== Proteins captured by let-7c RNA versus empty beads from mouse Neuro-2a cell lysate ==

Mouse Neuro-2a neuroblastoma cell lysate was incubated with let-7c microRNA bound to beads, and the captured proteins were compared with those retained by beads carrying no RNA. The study links oxidative stress to aggregation of TDP-43, an RNA-binding protein central to amyotrophic lateral sclerosis, and proposes that the aggregates soak up microRNAs such as let-7c.

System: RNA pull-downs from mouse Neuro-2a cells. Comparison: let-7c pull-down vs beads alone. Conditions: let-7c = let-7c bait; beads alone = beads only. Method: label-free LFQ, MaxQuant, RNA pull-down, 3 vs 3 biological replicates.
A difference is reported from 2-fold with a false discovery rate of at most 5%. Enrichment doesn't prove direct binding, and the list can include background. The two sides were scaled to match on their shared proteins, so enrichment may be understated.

Of 254 proteins tested, 39 were enriched.

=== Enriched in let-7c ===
gene	protein	fold change	replicates agreeing	q
Myef2	Myelin expression factor 2	270-fold	3/3	3e-05
Hnrnpa3	Heterogeneous nuclear ribonucleoprotein A3	99-fold	3/3	0.0006
Hnrnph1	Heterogeneous nuclear ribonucleoprotein H	45-fold	3/3	0.0004
Hnrnpf	Heterogeneous nuclear ribonucleoprotein F	20-fold	3/3	0.003
Rbm14	RNA-binding protein 14	14-fold	3/3	0.01
Snu13	NHP2-like protein 1	12-fold	2/2	0.007
Nop56	Nucleolar protein 56	11-fold	3/3	0.003
Srrm2	Serine/arginine repetitive matrix protein 2	8.6-fold	3/3	0.04
Hnrnpu	Heterogeneous nuclear ribonucleoprotein U	8.5-fold	3/3	0.003
Hnrnpm	Heterogeneous nuclear ribonucleoprotein M	8.4-fold	3/3	0.0005
Nop58	Nucleolar protein 58	8.1-fold	3/3	0.008
Ddx5	Probable ATP-dependent RNA helicase DDX5	7.9-fold	3/3	0.03
Dhx37	DEAH (Asp-Glu-Ala-His) box polypeptide 37	6.6-fold	3/3	0.004
Fbl	rRNA 2'-O-methyltransferase fibrillarin	6.2-fold	3/3	0.003
Pabpc1	Polyadenylate-binding protein 1	4.6-fold	3/3	0.006
Tardbp	TAR DNA-binding protein 43	4-fold	3/3	0.005
Pabpc4	Polyadenylate-binding protein	3.5-fold	3/3	0.03
Matr3	Matrin-3	2.8-fold	3/3	0.03
Rps18	Small ribosomal subunit protein uS13	2.3-fold	3/3	0.01
Gnl2	Nucleolar GTP-binding protein 2	2.1-fold	3/3	0.03

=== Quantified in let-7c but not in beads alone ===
gene	protein name	replicates detected
Ssb	Lupus La protein homolog	3/3
Dhx36	ATP-dependent DNA/RNA helicase DHX36	3/3
Hnrnpd	Heterogeneous nuclear ribonucleoprotein D0	3/3
Pura	Transcriptional activator protein Pur-alpha	3/3
Gm6793	EG627828 protein	3/3
Grsf1	G-rich sequence factor 1	3/3
Mtrex	Exosome RNA helicase MTR4	3/3
Zcchc8	Zinc finger CCHC domain-containing protein 8	3/3
Znf326	DBIRD complex subunit ZNF326	3/3
Rbfox2/Rbfox1	RNA binding protein fox-1 homolog 2	3/3
Hnrnpa0	Heterogeneous nuclear ribonucleoprotein A0	3/3
Mrps34	Small ribosomal subunit protein mS34	3/3
Hnrnpul1	Heterogeneous nuclear ribonucleoprotein U-like protein 1	3/3
Dkc1	H/ACA ribonucleoprotein complex subunit DKC1	3/3
Mrps9	Small ribosomal subunit protein uS9m	3/3
Ptcd3	Small ribosomal subunit protein mS39	3/3
Mrps27	Small ribosomal subunit protein mS27	3/3
Mrps7	Small ribosomal subunit protein uS7m	3/3
Mrps23	Small ribosomal subunit protein mS23	3/3

Enrichment is dominated by heterogeneous nuclear ribonucleoproteins (A3, H, F, U, M, D0) and Myef2, alongside box C/D snoRNP proteins Snu13, Nop56, Nop58 and fibrillarin; TDP-43 is enriched about fourfold. Because the comparison is with bare beads, the list includes proteins that bind RNA in general as well as any that prefer the let-7c sequence.